LOC123081042 (Uncharacterized protein) in Triticum aestivum

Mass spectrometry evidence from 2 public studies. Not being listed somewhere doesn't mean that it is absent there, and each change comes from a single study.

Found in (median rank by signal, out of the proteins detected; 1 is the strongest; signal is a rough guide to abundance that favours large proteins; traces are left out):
  leaf: no. 1600 of 4100 (1 study)
  root: no. 3300 of 6100 (1 study)

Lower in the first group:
  leaves of hydroponically grown wheat seedlings (cultivar Leningradskaya 6); drought (20% PEG-6000, 8 days) vs control: 1.5x (n=3)